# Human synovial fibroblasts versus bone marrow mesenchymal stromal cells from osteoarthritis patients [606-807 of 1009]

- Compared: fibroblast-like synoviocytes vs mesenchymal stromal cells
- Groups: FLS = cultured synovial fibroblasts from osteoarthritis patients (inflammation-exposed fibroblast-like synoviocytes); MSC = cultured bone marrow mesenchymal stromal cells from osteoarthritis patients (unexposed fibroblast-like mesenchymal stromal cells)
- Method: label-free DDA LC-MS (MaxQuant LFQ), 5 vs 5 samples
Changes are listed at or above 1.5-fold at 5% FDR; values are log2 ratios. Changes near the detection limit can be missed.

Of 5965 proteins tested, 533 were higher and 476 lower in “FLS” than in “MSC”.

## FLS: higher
Decorin (DCN): +1.1, 5/5 agree; Mitochondria-eating protein (SPATA18): +1.1, 5/5 agree; NPC intracellular cholesterol transporter 1 (NPC1): +1.1, 5/5 agree; Zinc finger ZZ-type and EF-hand domain-containing protein 1 (ZZEF1): +1.1, 5/5 agree; Alpha-galactosidase A (GLA): +1.1, 5/5 agree; Glutamate dehydrogenase 1, mitochondrial (GLUD1): +1.1, 5/5 agree; KN motif and ankyrin repeat domain-containing protein 1 (KANK1): +1.1, 5/5 agree; Prostaglandin reductase 2 (PTGR2): +1.1, 5/5 agree; Solute carrier family 66 member 3 (SLC66A3): +1.1, 5/5 agree; ADP-ribose glycohydrolase MACROD1 (MACROD1): +1.1, 5/5 agree; Replication protein A 32 kDa subunit (RPA2): +1.1, 5/5 agree; Amine oxidase [flavin-containing] B (MAOB): +1.1, 5/5 agree; Transmembrane protein 65 (TMEM65): +1.1, 5/5 agree.
Acylphosphatase-1 (ACYP1): +1.1, 5/5 agree; N-acetylgalactosamine kinase (GALK2): +1.0, 5/5 agree; Ubiquitin-like modifier-activating enzyme 7 (UBA7): +1.0, 5/5 agree; Lysosomal phospholipase A and acyltransferase (PLA2G15): +1.0, 5/5 agree; Calcium/calmodulin-dependent protein kinase type II subunit delta (CAMK2D): +1.0, 5/5 agree; Nuclear factor NF-kappa-B p105 subunit (NFKB1): +1.0, 5/5 agree; Pterin-4-alpha-carbinolamine dehydratase (PCBD1): +1.0, 5/5 agree; Cystatin-B (CSTB): +1.0, 5/5 agree; E3 ubiquitin-protein ligase TRIM21 (TRIM21): +1.0, 5/5 agree; C1GALT1-specific chaperone 1 (C1GALT1C1): +1.0, 5/5 agree; Aminopeptidase N (ANPEP): +1.0, 5/5 agree; HLA class I histocompatibility antigen, C alpha chain (HLA-C): +1.0, 5/5 agree; N-acetylglucosamine-6-phosphate deacetylase (AMDHD2): +1.0, 5/5 agree.
Formylglycine-generating enzyme (SUMF1): +1.0, 5/5 agree; Chromobox protein homolog 6 (CBX6): +1.0, 5/5 agree; Fructose-bisphosphate aldolase C (ALDOC): +1.0, 5/5 agree; Gamma-adducin (ADD3): +1.0, 5/5 agree; GDP-mannose 4,6 dehydratase (GMDS): +1.0, 5/5 agree; Flavin reductase (NADPH) (BLVRB): +1.0, 5/5 agree; Sepiapterin reductase (SPR): +1.0, 5/5 agree; Kinesin-like protein KIF13A (KIF13A): +1.0, 5/5 agree; ATP-dependent (S)-NAD(P)H-hydrate dehydratase (NAXD): +1.0, 5/5 agree; Sorcin (SRI): +1.0, 5/5 agree; Transcription factor E3 (TFE3): +1.0, 5/5 agree; DCC-interacting protein 13-beta (APPL2): +1.0, 5/5 agree; Solute carrier family 41 member 3 (SLC41A3): +1.0, 5/5 agree.
Telomerase protein component 1 (TEP1): +1.0, 5/5 agree; Aldo-keto reductase family 1 member B1 (AKR1B1): +1.0, 5/5 agree; Calcium uniporter protein, mitochondrial (MCU): +1.0, 5/5 agree; Hydroxysteroid dehydrogenase-like protein 2 (HSDL2): +1.0, 5/5 agree; Tropomodulin-2 (TMOD2): +1.0, 5/5 agree; Disintegrin and metalloproteinase domain-containing protein 9 (ADAM9): +1.0, 5/5 agree; Tetratricopeptide repeat protein 7A (TTC7A): +1.0, 5/5 agree; Rho guanine nucleotide exchange factor 11 (ARHGEF11): +1.0, 5/5 agree; Talin-2 (TLN2): +1.0, 5/5 agree; Carboxypeptidase M (CPM): +1.0, 5/5 agree; Calcyclin-binding protein (CACYBP): +1.0, 5/5 agree; Electron transfer flavoprotein-ubiquinone oxidoreductase, mitochondrial (ETFDH): +1.0, 5/5 agree; Integral membrane protein 2B (ITM2B): +1.0, 5/5 agree.
Pseudouridine-5'-phosphatase (PUDP): +1.0, 5/5 agree; Tubulin beta-3 chain (TUBB3): +1.0, 5/5 agree; Beta-glucuronidase (GUSB): +0.9, 5/5 agree; Ribonucleoside-diphosphate reductase subunit M2 B (RRM2B): +0.9, 4/5 agree; Mitogen-activated protein kinase kinase kinase kinase 4 (MAP4K4): +0.9, 5/5 agree; Aspartyl/asparaginyl beta-hydroxylase (ASPH): +0.9, 5/5 agree; Dolichyl-diphosphooligosaccharide--protein glycosyltransferase subunit MAGT1 (MAGT1): +0.9, 5/5 agree; Superoxide dismutase [Cu-Zn] (SOD1): +0.9, 5/5 agree; Protein HTATIP2 (HTATIP2): +0.9, 5/5 agree; Sorting nexin-5 (SNX5): +0.9, 5/5 agree; Nuclear receptor 2C2-associated protein (NR2C2AP): +0.9, 5/5 agree; Hydroxyacyl-coenzyme A dehydrogenase, mitochondrial (HADH): +0.9, 5/5 agree; Transketolase (TKT): +0.9, 5/5 agree.
Protein FAM3C (FAM3C): +0.9, 5/5 agree; Guanine nucleotide-binding protein G(I)/G(S)/G(O) subunit gamma-12 (GNG12): +0.9, 5/5 agree; Sedoheptulokinase (SHPK): +0.9, 5/5 agree; TBC1 domain family member 5 (TBC1D5): +0.9, 5/5 agree; UDP-glucose 6-dehydrogenase (UGDH): +0.9, 5/5 agree; Structural maintenance of chromosomes protein 3 (SMC3): +0.9, 5/5 agree; Phosphatidylinositol 3-kinase regulatory subunit alpha (PIK3R1): +0.9, 5/5 agree; Protein LBH (LBH): +0.9, 5/5 agree; Glycolipid transfer protein (GLTP): +0.9, 5/5 agree; DENN domain-containing protein 2B (DENND2B): +0.9, 3/3 agree; Ferritin heavy chain (FTH1): +0.9, 5/5 agree; 5'-deoxynucleotidase HDDC2 (HDDC2): +0.9, 5/5 agree; Tectonic-3 (TCTN3): +0.9, 5/5 agree.
Cytosolic arginine sensor for mTORC1 subunit 2 (CASTOR2): +0.9, 5/5 agree; Transforming acidic coiled-coil-containing protein 1 (TACC1): +0.9, 5/5 agree; Triple QxxK/R motif-containing protein (TRIQK): +0.9, 5/5 agree; EF-hand domain-containing protein D2 (EFHD2): +0.9, 5/5 agree; Telomeric repeat-binding factor 2-interacting protein 1 (TERF2IP): +0.9, 4/4 agree; Galactose mutarotase (GALM): +0.9, 5/5 agree; Ras-related protein R-Ras2 (RRAS2): +0.9, 5/5 agree; E3 ubiquitin-protein ligase MYCBP2 (MYCBP2): +0.9, 5/5 agree; Carbonyl reductase [NADPH] 1 (CBR1): +0.9, 5/5 agree; CDP-diacylglycerol--inositol 3-phosphatidyltransferase (CDIPT): +0.9, 5/5 agree; Receptor-interacting serine/threonine-protein kinase 1 (RIPK1): +0.9, 5/5 agree; Choline transporter-like protein 1 (SLC44A1): +0.9, 5/5 agree; EH domain-binding protein 1 (EHBP1): +0.9, 5/5 agree.
CXXC motif containing zinc binding protein (CZIB): +0.9, 5/5 agree; Protein Smaug homolog 2 (SAMD4B): +0.9, 5/5 agree; Palmitoyl-protein thioesterase 1 (PPT1): +0.9, 5/5 agree; Lysosome membrane protein 2 (SCARB2): +0.9, 5/5 agree; Carboxymethylenebutenolidase homolog (CMBL): +0.9, 5/5 agree; Replication protein A 14 kDa subunit (RPA3): +0.9, 5/5 agree; Proline-rich protein 14 (PRR14): +0.9, 5/5 agree; Protein tyrosine phosphatase type IVA 2 (PTP4A2): +0.9, 5/5 agree; Ras-related protein Rab-34 (RAB34): +0.9, 5/5 agree; Rho guanine nucleotide exchange factor 10-like protein (ARHGEF10L): +0.9, 5/5 agree.

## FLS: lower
ER membrane protein complex subunit 8 (EMC8): -1.0, 5/5 agree; Aminoacyl tRNA synthase complex-interacting multifunctional protein 2 (AIMP2): -1.0, 5/5 agree; ADP-ribosylation factor-related protein 1 (ARFRP1): -1.0, 5/5 agree; ATP-citrate synthase (ACLY): -1.0, 5/5 agree; Serine/threonine-protein kinase MARK2 (MARK2): -1.0, 5/5 agree; Microtubule-associated protein 1B (MAP1B): -1.0, 5/5 agree; Calponin-3 (CNN3): -1.0, 5/5 agree; DnaJ homolog subfamily C member 1 (DNAJC1): -1.0, 5/5 agree; Arfaptin-2 (ARFIP2): -1.0, 5/5 agree; Coronin-7 (CORO7): -1.0, 5/5 agree; Isoleucine--tRNA ligase, cytoplasmic (IARS1): -1.0, 5/5 agree; MIF4G domain-containing protein (MIF4GD): -1.0, 5/5 agree; Calponin-2 (CNN2): -1.0, 5/5 agree; Large ribosomal subunit protein uL24 (RPL26): -1.0, 5/5 agree; Eukaryotic translation initiation factor 3 subunit J (EIF3J): -1.0, 5/5 agree; Pyrroline-5-carboxylate reductase 2 (PYCR2): -1.0, 5/5 agree; Large ribosomal subunit protein eL34 (RPL34): -1.0, 5/5 agree; Calumenin (CALU): -1.0, 5/5 agree; Cartilage-associated protein (CRTAP): -1.0, 5/5 agree; Conserved oligomeric Golgi complex subunit 7 (COG7): -1.0, 5/5 agree; Leucine-rich repeat serine/threonine-protein kinase 1 (LRRK1): -1.0, 5/5 agree; Endoplasmic reticulum membrane protein complex subunit 7 (EMC7): -0.9, 5/5 agree; Zinc transporter SLC39A7 (SLC39A7): -0.9, 5/5 agree; Transcription elongation factor A protein 1 (TCEA1): -0.9, 5/5 agree; Calmodulin-3 (CALM3/CALM2/CALM1): -0.9, 5/5 agree; Centrosomal protein of 41 kDa (CEP41): -0.9, 5/5 agree; Leucine-rich repeat-containing protein 59 (LRRC59): -0.9, 5/5 agree.
NADH dehydrogenase [ubiquinone] 1 alpha subcomplex subunit 7 (NDUFA7): -0.9, 5/5 agree; Histone acetyltransferase type B catalytic subunit (HAT1): -0.9, 5/5 agree; Oxidized purine nucleoside triphosphate hydrolase (NUDT1): -0.9, 5/5 agree; Ras GTPase-activating protein 1 (RASA1): -0.9, 5/5 agree; Phosducin-like protein 3 (PDCL3): -0.9, 5/5 agree; Golgi SNAP receptor complex member 1 (GOSR1): -0.9, 5/5 agree; E3 ubiquitin-protein ligase RNF126 (RNF126): -0.9, 4/4 agree; Signal peptidase complex subunit 3 (SPCS3): -0.9, 5/5 agree; Aldehyde dehydrogenase family 3 member B1 (ALDH3B1): -0.9, 5/5 agree; Leucine--tRNA ligase, cytoplasmic (LARS1): -0.9, 5/5 agree; Metalloproteinase inhibitor 1 (TIMP1): -0.9, 5/5 agree; Exportin-T (XPOT): -0.9, 5/5 agree; Gem-associated protein 2 (GEMIN2): -0.9, 5/5 agree; Acetyl-coenzyme A transporter 1 (SLC33A1): -0.9, 5/5 agree; Small ribosomal subunit protein uS7 (RPS5): -0.9, 5/5 agree; TRPM8 channel-associated factor 1 (TCAF1): -0.9, 5/5 agree; Prenylated Rab acceptor protein 1 (RABAC1): -0.9, 4/4 agree; Protein transport protein Sec61 subunit alpha isoform 1 (SEC61A1): -0.9, 5/5 agree; BOS complex subunit NOMO1 (NOMO1): -0.9, 5/5 agree; Protein RCC2 (RCC2): -0.9, 5/5 agree; Ankyrin repeat and LEM domain-containing protein 2 (ANKLE2): -0.9, 5/5 agree; Zinc finger protein-like 1 (ZFPL1): -0.9, 5/5 agree; Adenylyl cyclase-associated protein 1 (CAP1): -0.9, 5/5 agree; Asparagine--tRNA ligase, cytoplasmic (NARS1): -0.9, 5/5 agree; Procollagen-lysine,2-oxoglutarate 5-dioxygenase 1 (PLOD1): -0.9, 5/5 agree; Acyl-coenzyme A diphosphatase NUDT19 (NUDT19): -0.9, 5/5 agree; Coiled-coil domain-containing protein 124 (CCDC124): -0.9, 5/5 agree.
Zinc finger CCCH domain-containing protein 14 (ZC3H14): -0.9, 5/5 agree; Death-associated protein 1 (DAP): -0.9, 5/5 agree; Melanoma-associated antigen D2 (MAGED2): -0.9, 5/5 agree; Glutathione peroxidase 1 (GPX1): -0.9, 5/5 agree; 6-pyruvoyl tetrahydrobiopterin synthase (PTS): -0.8, 5/5 agree; Armadillo repeat-containing X-linked protein 3 (ARMCX3): -0.8, 5/5 agree; General transcription factor IIH subunit 2-like protein (GTF2H2C/GTF2H2): -0.8, 5/5 agree; Jupiter microtubule associated homolog 2 (JPT2): -0.8, 5/5 agree; Vesicle transport protein GOT1B (GOLT1B): -0.8, 5/5 agree; Peroxisomal acyl-coenzyme A oxidase 3 (ACOX3): -0.8, 5/5 agree; Fascin (FSCN1): -0.8, 5/5 agree; Conserved oligomeric Golgi complex subunit 8 (COG8): -0.8, 5/5 agree; Protein spire homolog 1 (SPIRE1): -0.8, 5/5 agree; Oxysterol-binding protein-related protein 5 (OSBPL5): -0.8, 5/5 agree; Bifunctional 3'-phosphoadenosine 5'-phosphosulfate synthase 1 (PAPSS1): -0.8, 5/5 agree; Vesicle transport protein SEC20 (BNIP1): -0.8, 5/5 agree; Ubiquitin-like protein ISG15 (ISG15): -0.8, 5/5 agree; WD repeat-containing protein 1 (WDR1): -0.8, 5/5 agree; Cytoskeleton-associated protein 4 (CKAP4): -0.8, 5/5 agree; Ribosome production factor 2 homolog (RPF2): -0.8, 5/5 agree; Protein O-GlcNAcase (OGA): -0.8, 5/5 agree; Cysteine--tRNA ligase, cytoplasmic (CARS1): -0.8, 5/5 agree; Tubulin beta-2B chain (TUBB2B): -0.8, 5/5 agree; Fibronectin type III domain-containing protein 3B (FNDC3B): -0.8, 5/5 agree; Protein O-linked-mannose beta-1,2-N-acetylglucosaminyltransferase 1 (POMGNT1): -0.8, 4/4 agree; Stress-70 protein, mitochondrial (HSPA9): -0.8, 5/5 agree; Endoplasmic reticulum protein SC65 (P3H4): -0.8, 5/5 agree.
Interferon-inducible double-stranded RNA-dependent protein kinase activator A (PRKRA): -0.8, 5/5 agree; Guided entry of tail-anchored proteins factor 1 (GET1): -0.8, 5/5 agree; Bifunctional glutamate/proline--tRNA ligase (EPRS1): -0.8, 5/5 agree; Polymerase delta-interacting protein 2 (POLDIP2): -0.8, 5/5 agree; Conserved oligomeric Golgi complex subunit 2 (COG2): -0.8, 5/5 agree; Large ribosomal subunit protein uL30 (RPL7): -0.8, 5/5 agree; Phostensin (PPP1R18): -0.8, 5/5 agree; Phosphatidylinositol 3,4,5-trisphosphate 5-phosphatase 2 (INPPL1): -0.8, 5/5 agree; NADP-dependent malic enzyme (ME1): -0.8, 5/5 agree; Large ribosomal subunit protein uL18 (RPL5): -0.8, 5/5 agree; Elongation factor 2 (EEF2): -0.8, 5/5 agree; Matrix metalloproteinase-14 (MMP14): -0.7, 5/5 agree; Signal recognition particle receptor subunit alpha (SRPRA): -0.7, 5/5 agree; Destrin (DSTN): -0.7, 5/5 agree; Ras-related protein Rab-2B (RAB2B): -0.7, 5/5 agree; Collagen alpha-1(VIII) chain (COL8A1): -0.7, 5/5 agree; Small ribosomal subunit protein eS27 (RPS27): -0.7, 5/5 agree; Cation-dependent mannose-6-phosphate receptor (M6PR): -0.7, 5/5 agree; Holocytochrome c-type synthase (HCCS): -0.7, 5/5 agree; Small ribosomal subunit protein eS7 (RPS7): -0.7, 5/5 agree.